== Bos taurus GOPC – Golgi associated PDZ and coiled-coil motif containing ==

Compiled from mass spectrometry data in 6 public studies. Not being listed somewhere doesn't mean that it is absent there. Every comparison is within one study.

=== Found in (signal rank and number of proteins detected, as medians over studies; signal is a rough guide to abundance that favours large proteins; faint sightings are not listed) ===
  testis [#1900 of 4400 (1 study)]
  granulosa cells [#2600 of 4100 (1 study)]
  arcuate nucleus [#2800 of 4300 (1 study)]
  myoblasts [#3000 of 4800 (1 study)]
  kidney [#3300 of 5200 (1 study)]

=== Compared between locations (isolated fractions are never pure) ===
  Bos taurus decellularized extracellular matrix | ovarian cortex vs ovarian medulla | 1.6× higher (n=10)